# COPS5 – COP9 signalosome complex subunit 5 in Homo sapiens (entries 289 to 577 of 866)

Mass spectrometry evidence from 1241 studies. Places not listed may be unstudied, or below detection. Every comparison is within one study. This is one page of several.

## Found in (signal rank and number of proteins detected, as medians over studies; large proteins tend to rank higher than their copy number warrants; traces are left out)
PANC-1 and stellate cell co-culture: rank 980 of 2000 (1 study)
LS1034 cells: rank 1900 of 7900 (1 study)
HMC3 cells: rank 2000 of 8100 (2 studies, 1200 to 2700)
cerebral cortex: rank 1600 of 5500 (5 studies, 1200 to 1800)
bone marrow mesenchymal stromal cells: rank 1500 of 4800 (2 studies, 1500 to 1600)
endothelial colony forming cells: rank 2000 of 8300 (1 study)
SW48 cells: rank 1300 of 3400 (1 study)
ARPE-19 cells: rank 1800 of 6600 (2 studies, 1700 to 1900)
HFFF2 cells (Homo sapiens with Human betaherpesvirus 5): rank 1800 of 6800 (1 study)
perirhinal cortex: rank 1600 of 4900 (1 study)
SCaBER cells: rank 1600 of 5400 (1 study)
brain endothelial cells: rank 2000 of 8500 (1 study)
NB4 cells: rank 1600 of 4900 (2 studies, 1300 to 1900)
cervical squamous cell carcinoma cells: rank 1800 of 6300 (1 study)
JJN-3 cells: rank 2100 of 8400 (1 study)
IMR-90 cells: rank 1900 of 7500 (1 study)
neuroepithelial stem cells: rank 1300 of 3200 (1 study)
peripheral blood leukocytes: rank 1400 of 4100 (1 study)
teratoma: rank 1300 of 3400 (1 study)
iPSC-derived cardioids: rank 1500 of 4600 (1 study)
HaCaT cells (Homo sapiens with Human alphaherpesvirus 1): rank 1700 of 5800 (1 study)
CA1 region of hippocampus: rank 1600 of 5300 (1 study)
H4 cells: rank 1600 of 5100 (1 study)
DKFZ-BT66 cells: rank 1700 of 5700 (1 study)
A549 cells (Homo sapiens with Human adenovirus C serotype 5): rank 1700 of 5600 (1 study)
HCCLM3 cells: rank 1700 of 5800 (1 study)
CD4+ T cells: rank 2000 of 7700 (3 studies, 1500 to 4300)
A-498 cells: rank 1600 of 5300 (2 studies, 1600 to 1700)
CD34+ hematopoietic stem/progenitor cells: rank 1900 of 7000 (1 study)
ERα-CALUX cells: rank 1600 of 4700 (1 study)
KM12SM cells: rank 1800 of 6700 (1 study)
SUP-T1 cells: rank 1200 of 2700 (2 studies, 1100 to 1200)
ACH-3P cells: rank 1200 of 2600 (1 study)
BT12 cells: rank 1100 of 2400 (1 study)
mesenchymal stem cells: rank 1600 of 5100 (4 studies, 1300 to 3700)
iPSC-derived cardiomyocyte differentiation culture: rank 1500 of 4400 (1 study)
MEL202 R625G-DEG cells: rank 2000 of 7900 (1 study)
MelJuSo cells: rank 1600 of 5000 (2 studies, 1300 to 1900)
OV81.2 cells: rank 1900 of 7200 (1 study)
skeletal muscle fibers: rank 1000 of 2100 (6 studies, 870 to 1800)
DKFZ-BT40 cells: rank 1700 of 5600 (1 study)
H441 cells: rank 2000 of 7600 (3 studies, 1700 to 2500)
A549-ACE2 cells (Homo sapiens with Severe acute respiratory syndrome coronavirus 2): rank 1700 of 5700 (3 studies, 1500 to 1800)
carotid artery: rank 1100 of 2200 (1 study)
neural stem cells: rank 2100 of 8400 (2 studies, 1300 to 2900)
osteoblasts: rank 1900 of 7100 (1 study)
A2780 cells: rank 1800 of 6100 (4 studies, 1000 to 2300)
AMO-1 cells: rank 1700 of 5300 (1 study)
bronchoalveolar lavage fluid: rank 980 of 1800 (1 study)
SK-MEL-28 cells: rank 1900 of 7000 (2 studies, 1700 to 2200)
NCI-H2030 cells: rank 1700 of 5600 (2 studies, 1700 to 1800)
cardiac endothelial cells: rank 2100 of 8400 (1 study)
monocyte-derived mature dendritic cells (Homo sapiens with Human alphaherpesvirus 1): rank 1400 of 3900 (1 study)
nasal epithelium ALI culture: rank 1500 of 4300 (1 study)
blood outgrowth endothelial cells: rank 2100 of 8300 (1 study)
iPSC-derived neural cells: rank 2100 of 8300 (1 study)
skin-derived mast cells: rank 1500 of 4100 (1 study)
AsPC-1 cells: rank 1400 of 4000 (3 studies, 1300 to 1800)
HFFF-TERT fibroblasts (Homo sapiens with Human betaherpesvirus 5): rank 1900 of 7000 (2 studies, 1500 to 2400)
medulloblastoma: rank 2000 of 7700 (2 studies, 1900 to 2100)
stem cell-derived cerebral organoids: rank 1700 of 5600 (1 study)
kidney tubular epithelial cells: rank 2200 of 9200 (1 study)
ovarian tumor: rank 2000 of 7300 (3 studies, 1600 to 2200)
lung endothelial cells: rank 2100 of 8500 (1 study)
ChiPS4 cells: rank 1400 of 3900 (1 study)
alveolar type 2 epithelial cells: rank 1200 of 2600 (1 study)
U251 cells: rank 1700 of 5400 (3 studies, 1500 to 4300)
SaOS-2 cells: rank 1700 of 5400 (2 studies, 1300 to 2100)
SeAx cells: rank 1400 of 3500 (1 study)
iPSC-derived cortical neurons: rank 1700 of 5500 (2 studies, 1600 to 1800)
trophoblast stem cells: rank 1700 of 5200 (2 studies, 1300 to 2100)
iPSC-derived endothelial cells: rank 1900 of 6700 (1 study)
T cells: rank 1400 of 3300 (6 studies, 1000 to 1700)
MCF10A cells: rank 1600 of 4500 (10 studies, middle half 1500 to 1700)
THP-1 macrophages: rank 1600 of 4800 (8 studies, middle half 1300 to 2000)
interventricular septum: rank 1700 of 5400 (1 study)
head and neck squamous cell carcinoma tumor: rank 2200 of 9200 (1 study)
liver endothelial cells: rank 2200 of 8400 (1 study)
SW1710 cells: rank 1200 of 2500 (1 study)
U937 cells: rank 1700 of 5400 (6 studies, 1500 to 1900)
KM12L4a cells: rank 1800 of 5600 (1 study)
PLB-985 cells: rank 1800 of 5900 (1 study)
lymph node perfusate: rank 900 of 1500 (1 study)
MDA-MB-231 cells: rank 1600 of 4700 (34 studies, middle half 1300 to 1900)
Huh7 cells: rank 2000 of 7300 (10 studies, middle half 1800 to 2400)
T2 cells: rank 1600 of 4700 (1 study)
cytotrophoblast progenitor cells: rank 1300 of 2900 (1 study)
BE(2)-C cells: rank 1800 of 5400 (2 studies, 1700 to 1800)
enteroids: rank 1900 of 6300 (1 study)
kidney endothelial cells: rank 2200 of 8500 (1 study)
nasal epithelium ALI culture (Homo sapiens with Severe acute respiratory syndrome coronavirus 2): rank 1600 of 4300 (1 study)
osteosarcoma cells: rank 2000 of 7100 (1 study)
H1299 cells: rank 2000 of 7300 (3 studies, 680 to 2100)
THP-1 cells: rank 1700 of 5000 (16 studies, middle half 1400 to 2000)
hippocampus: rank 1500 of 4100 (4 studies, 1100 to 1800)
SKM-1 cells: rank 1800 of 6000 (1 study)
chronic lymphocytic leukemia cells: rank 1500 of 3800 (3 studies, 1100 to 2000)
mature monocyte-derived dendritic cells (Homo sapiens with human herpesvirus 2): rank 1500 of 3800 (1 study)
GP2d cells: rank 1900 of 6200 (1 study)
SIG-M5 cells: rank 1800 of 5800 (1 study)
myoblasts (Homo sapiens with Zika virus): rank 1400 of 3300 (1 study)
myotubes: rank 1400 of 3500 (2 studies, 1200 to 1600)
A1847 cells: rank 1600 of 4400 (1 study)
microglia: rank 2000 of 7200 (1 study)
Caco-2 cells (Homo sapiens with Severe acute respiratory syndrome coronavirus 2): rank 1700 of 5100 (4 studies, 1600 to 1900)
pancreatic islets: rank 1700 of 5200 (2 studies, 1500 to 2000)
monocyte-derived mature dendritic cells: rank 1500 of 3900 (1 study)
urothelial tumor cells: rank 1500 of 3700 (1 study)
HEL92.1.7 cells: rank 1800 of 5800 (1 study)
gingival crevicular fluid (Homo sapiens with microbial community): rank 1200 of 2500 (1 study)
OE19 cells: rank 1400 of 3200 (1 study)
RMG-1 cells: rank 1200 of 2500 (1 study)
brainstem: rank 1500 of 4000 (1 study)
LNCaP AI cells: rank 2000 of 6700 (1 study)
Caco-2 cells: rank 1700 of 4900 (6 studies, 1200 to 2200)
left ventricle myocardium: rank 1300 of 2700 (2 studies, 1100 to 1500)
AML blasts: rank 1800 of 5800 (2 studies, 1100 to 2500)
PL-21 cells: rank 1800 of 5700 (1 study)
RD cells: rank 2100 of 7700 (2 studies, 1900 to 2400)
MEG-01 cells: rank 2100 of 7300 (2 studies, 1600 to 2500)
induced neurons: rank 1900 of 5900 (5 studies, 1600 to 2300)
DLD-1 cells: rank 1600 of 4200 (8 studies, middle half 1500 to 1600)
Capan-2 cells: rank 1500 of 3700 (2 studies, 1400 to 1500)
myoblasts: rank 1400 of 3400 (1 study)
RPTEC/TERT1 cells: rank 1400 of 3300 (2 studies, 1300 to 1500)
pericytes (Homo sapiens with Severe acute respiratory syndrome coronavirus 2): rank 2000 of 6500 (1 study)
skin mast cells: rank 1300 of 2900 (1 study)
A549 cells (Homo sapiens with Severe acute respiratory syndrome coronavirus 2): rank 1500 of 3600 (3 studies, 1100 to 2100)
skin tumor: rank 2000 of 6500 (1 study)
skeletal muscle myotubes: rank 1400 of 3400 (2 studies, 720 to 2200)
HPDE cells: rank 1200 of 2500 (1 study)
LP-1 cells: rank 2200 of 8100 (1 study)
adipocytes: rank 1500 of 3700 (2 studies, 1100 to 2000)
Mono-Mac-6 cells: rank 1900 of 6000 (1 study)
THP-1 cells (Homo sapiens with Semliki Forest virus): rank 1700 of 4900 (1 study)
hepatic stellate cells: rank 2000 of 6400 (1 study)
CCRF-CEM cells: rank 1500 of 3600 (1 study)
UT-7 cells: rank 1900 of 5900 (1 study)
Tig120 fibroblasts: rank 1500 of 3500 (1 study)
craniopharyngioma: rank 1500 of 3600 (1 study)
Merkel cell carcinoma xenograft tumor (Homo sapiens with Mus musculus): rank 2600 of 11000 (1 study)
C-28/I2 cells: rank 1500 of 3800 (1 study)
bone marrow plasma cells: rank 1800 of 4900 (2 studies, 1400 to 2100)
keratinocytes: rank 1600 of 4100 (6 studies, 1200 to 2600)
EBC-1 cells: rank 2100 of 7100 (1 study)
HPAF-II cells: rank 1600 of 3800 (2 studies, 1400 to 1800)
KGN cells: rank 1600 of 4100 (3 studies, 1500 to 1700)
451Lu cells: rank 1600 of 4000 (1 study)
MCF-7 cells: rank 1800 of 4800 (28 studies, middle half 1200 to 2000)
mature monocyte-derived dendritic cells: rank 1600 of 3800 (1 study)
EGI-1 cells: rank 1900 of 5800 (1 study)
skeletal muscle: rank 1200 of 2100 (16 studies, middle half 920 to 1300)
trophectoderm-like cells: rank 2400 of 8600 (1 study)
BxPC-3 cells: rank 1500 of 3300 (3 studies, 1300 to 1500)
colon: rank 1700 of 4400 (6 studies, 1400 to 2200)
LS174T cells: rank 1700 of 4700 (2 studies, 1500 to 2000)
iPSC-derived astrocytes: rank 2100 of 6800 (4 studies, 1400 to 2600)
frontal cortex: rank 1600 of 3900 (4 studies, 1200 to 1800)
HSMM-C3 cells: rank 1600 of 4100 (1 study)
prostate cancer cells: rank 2300 of 8400 (2 studies, 1600 to 3100)
colon submucosa/wall: rank 1400 of 3000 (1 study)
macrophages: rank 1600 of 3900 (1 study)
OMM2.3 cells: rank 1500 of 3300 (1 study)
bone marrow leukemic blasts: rank 1200 of 2200 (1 study)
adipose tissue mast cells: rank 1400 of 3000 (1 study)
exocrine pancreas: rank 1900 of 5800 (2 studies, 1700 to 2100)
colorectal tumor: rank 2000 of 6100 (3 studies, 1500 to 2200)
HepG2 cells: rank 2000 of 6200 (19 studies, middle half 1800 to 2400)
podocytes: rank 1400 of 2900 (1 study)
SK-N-BE(2) cells (Homo sapiens with Human alphaherpesvirus 3): rank 1900 of 5600 (1 study)
GSC456 glioblastoma stem cells: rank 2100 of 7000 (1 study)
brain organoids (Homo sapiens with Oropouche virus): rank 1900 of 5200 (1 study)
amygdala: rank 1100 of 1700 (1 study)
MDA-MB-468 cells: rank 1900 of 5600 (5 studies, 1300 to 2700)
A375R cells: rank 1900 of 5600 (1 study)
HPB-ALL cells: rank 1500 of 3200 (1 study)
monocyte-derived mature dendritic cells (Homo sapiens with Human alphaherpesvirus 2): rank 1600 of 3900 (1 study)
olfactory bulb: rank 1400 of 3000 (2 studies, 1000 to 1800)
Caki-2 cells: rank 1500 of 3300 (1 study)
LOUCY cells: rank 1600 of 3600 (1 study)
KG-1 cells: rank 2000 of 6000 (1 study)
granulosa cells: rank 1600 of 4000 (4 studies, 1300 to 1800)
ML-2 cells: rank 2000 of 5800 (1 study)
OCI-AML5 cells: rank 2000 of 5900 (1 study)
PEER cells: rank 1500 of 3400 (1 study)
breast: rank 2100 of 6600 (2 studies, 1900 to 2400)
patient-derived tumoroids: rank 2100 of 6600 (1 study)
Hep3B2.1-7 cells: rank 2100 of 6600 (1 study)
MM6 cells: rank 2000 of 5900 (1 study)
tear fluid: rank 1400 of 3100 (4 studies, 810 to 1600)
PeTa cells: rank 1600 of 3700 (1 study)
KARPAS-45 cells: rank 1500 of 3400 (1 study)
gingival fibroblasts (Homo sapiens with Human alphaherpesvirus 1): rank 1900 of 5200 (1 study)
SD-1 cells: rank 2000 of 5700 (1 study)
PSN1 cells: rank 2500 of 8900 (1 study)
ECRF24 cells: rank 1500 of 3300 (1 study)
neuroblastoma cells: rank 1600 of 3800 (1 study)
ALL-SIL cells: rank 1500 of 3300 (1 study)
cerebellum: rank 1600 of 3700 (5 studies, 1400 to 1900)
AML cells: rank 2000 of 5800 (4 studies, 1300 to 2900)
giant cell tumor of bone cells: rank 2200 of 7000 (1 study)
tumor interstitial fluid: rank 1200 of 2200 (1 study)
Huh1 cells: rank 2000 of 5900 (2 studies, 2000 to 2100)
tumor pericytes: rank 2000 of 5600 (1 study)
KG-1a cells: rank 2100 of 6000 (1 study)
MOLT-16 cells: rank 1500 of 3400 (1 study)
brain microvascular endothelial cells: rank 1900 of 4900 (5 studies, 1600 to 3700)
HK-2 cells (Homo sapiens with Severe acute respiratory syndrome coronavirus 2): rank 1800 of 4300 (1 study)
cardiac organoids: rank 1900 of 5200 (2 studies, 1500 to 2300)
HCA2 fibroblasts: rank 1200 of 2000 (1 study)
HL-60 cells: rank 2000 of 5400 (5 studies, 960 to 2500)
thymus: rank 1500 of 3100 (1 study)
LN-18 cells: rank 1300 of 2300 (1 study)
H4 neuroglioma cells: rank 1600 of 3500 (1 study)
RPMI-8226 cells: rank 2100 of 6200 (2 studies, 1800 to 2400)
limbal epithelial stem cells: rank 1700 of 4100 (1 study)
HEL cells: rank 2000 of 5500 (1 study)
white matter: rank 1500 of 3100 (4 studies, 520 to 1700)
pancreas: rank 1800 of 4500 (5 studies, 1400 to 1900)
pancreatic cancer cell lines: rank 1600 of 3500 (1 study)
type 2 skeletal muscle fibers: rank 1200 of 1900 (1 study)
SUIT-2 cells: rank 1400 of 2500 (1 study)
monocytes: rank 1400 of 2600 (2 studies, 1300 to 1400)
OMM2.5 cells: rank 1600 of 3400 (1 study)
frontal lobe: rank 1500 of 3000 (1 study)
HCT-15 cells: rank 2100 of 5900 (2 studies)
cortical plate: rank 1400 of 2600 (1 study)
cardiac microtissue: rank 1600 of 3300 (1 study)
melanoma: rank 2300 of 7300 (3 studies, 920 to 2800)
brainstem organoids: rank 1500 of 3000 (1 study)
monocytes (Homo sapiens with Zika virus): rank 1500 of 2800 (1 study)
colon organoids: rank 1600 of 3300 (3 studies, 1500 to 2200)
JSQ-3 cells: rank 1600 of 3300 (1 study)
rectal cancer: rank 1700 of 4000 (1 study)
Calu-3 cells: rank 2400 of 7400 (2 studies, 2300 to 2400)
HFF-1 cells (Homo sapiens with Monkeypox virus): rank 1500 of 3000 (1 study)
pancreatic β-like cell spheroids: rank 1300 of 2400 (1 study)
infrarenal aorta: rank 1300 of 2300 (1 study)
SNU-387 cells: rank 2200 of 6300 (2 studies, 1900 to 2500)
semen: rank 1200 of 1800 (1 study)
jejunal enteroids: rank 2300 of 6700 (1 study)
RCC4 cells: rank 2200 of 6300 (1 study)
gastric cancer cell lines: rank 2400 of 7500 (1 study)
skull bone marrow: rank 1800 of 4300 (1 study)
HSB-2 cells: rank 1600 of 3300 (1 study)
bone marrow mesenchymal progenitor cells: rank 1600 of 3500 (1 study)
intestinal epithelial cell monolayers: rank 2100 of 5500 (1 study)
patient-derived glioblastoma cells: rank 1800 of 4100 (1 study)
KM12 cells: rank 2100 of 5500 (2 studies, 1800 to 2300)
cultured breast cell line: rank 2300 of 6900 (1 study)
MOLM-13 cells: rank 1900 of 4800 (4 studies, 1400 to 2000)
OCI-AML2 cells: rank 2000 of 5200 (2 studies, 1900 to 2100)
Patu-T cells: rank 1500 of 2800 (1 study)
foreskin fibroblasts: rank 1500 of 3000 (3 studies, 1500 to 2200)
temporal cortex: rank 1900 of 4800 (2 studies, 1200 to 2600)
bile: rank 1300 of 2000 (2 studies, 1200 to 1300)
H9 embryonic stem cells: rank 1900 of 4600 (1 study)
astrocytes (Homo sapiens with Human immunodeficiency virus 1 with Severe acute respiratory syndrome coronavirus 2): rank 2100 of 5600 (1 study)
astrocytes (Homo sapiens with Severe acute respiratory syndrome coronavirus 2): rank 2100 of 5600 (1 study)
lung: rank 2000 of 5300 (6 studies, 1400 to 2800)
valve interstitial cells: rank 2500 of 7600 (1 study)
NCI-H292 cells: rank 2200 of 6000 (1 study)
CD8+ T cells: rank 1400 of 2600 (3 studies, 1200 to 1600)
THP-1 cells (Homo sapiens with Mycobacterium marinum): rank 1600 of 3100 (1 study)
myocardium: rank 1500 of 2800 (1 study)
temporal lobe: rank 1700 of 3800 (1 study)
OCI-AML3 cells: rank 1900 of 4300 (3 studies, 1500 to 2200)
iPSC-derived macrophages: rank 1900 of 4500 (4 studies, 1700 to 2400)
differentiated neurons: rank 1600 of 3200 (1 study)
A549 cells (Homo sapiens with Influenza B virus): rank 2100 of 5300 (1 study)
ovarian carcinoma: rank 1900 of 4400 (1 study)
P12-ICHIKAWA cells: rank 1600 of 3300 (1 study)
JHOC-5 cells: rank 2400 of 6900 (2 studies, 2100 to 2600)
SNU-423 cells: rank 2300 of 6600 (1 study)
pancreatic neuroendocrine neoplasm: rank 2400 of 7000 (1 study)
bone marrow mesenchymal stem cells: rank 1800 of 4000 (3 studies, 840 to 2100)
SCC61 cells: rank 1700 of 3300 (1 study)
parietal cortex: rank 1800 of 3700 (1 study)
PL45 cells: rank 1400 of 2500 (1 study)
type 1 skeletal muscle fibers: rank 1300 of 1900 (1 study)
peripheral blood leukemia cells: rank 2200 of 5600 (3 studies, 1800 to 2600)
ventricular zone: rank 1500 of 2600 (1 study)
tumor: rank 2300 of 6200 (1 study)
epidermal keratinocytes: rank 1700 of 3400 (2 studies, 1200 to 2200)
HGEK-16 gingival keratinocytes (Homo sapiens with Aggregatibacter aphrophilus): rank 1700 of 3300 (1 study)
MAST109 cells: rank 2700 of 8700 (1 study)
ME-1 cells: rank 2200 of 5800 (1 study)
UPMD2 cells: rank 1600 of 3200 (1 study)
OVCAR-3 cells: rank 2700 of 8700 (2 studies, 1800 to 3600)